## Amyloid beta A4 precursor protein-binding family B member 1-interacting protein (Apbb1ip) in Rattus norvegicus

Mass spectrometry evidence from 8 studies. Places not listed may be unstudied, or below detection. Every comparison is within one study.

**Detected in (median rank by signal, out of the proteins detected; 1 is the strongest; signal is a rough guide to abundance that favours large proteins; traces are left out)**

  NR8383 cells [no. 700 of 6000 (1 study)]
  thymus [no. 580 of 3800 (1 study)]
  frontal cortex [no. 3500 of 6700 (1 study)]
  cardiomyocytes [no. 3500 of 5500 (1 study)]
  neurointermediate lobe of pituitary [no. 4900 of 7800 (1 study)]

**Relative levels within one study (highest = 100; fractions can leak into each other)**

  tumor cell spheroids 100, microvascular fragment spheroids 56, angiotumoroids 34

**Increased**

  NHE6 knockout vs wild type [hippocampus of 8.5-month-old male rats]: 1.4x (n=7)
  Tbx18 transduction vs GFP transduction [neonatal rat ventricular myocytes in culture]: 1.5x (n=5)

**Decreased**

  angiotumoroid (tumor cells plus microvascular fragments) vs tumor cell spheroid [angiotumoroids of primary rat breast tumor cells co-cultured with adipose-derived microvascular fragments in low-attachment culture vs spheroids of primary rat breast tumor cells grown in low-attachment culture]: 2.7x (n=4)
  angiotumoroid (tumor cells plus microvascular fragments) vs microvascular fragment spheroid [angiotumoroids of primary rat breast tumor cells co-cultured with adipose-derived microvascular fragments in low-attachment culture vs spheroids of rat adipose-derived microvascular fragments grown in low-attachment culture]: 1.7x (n=4)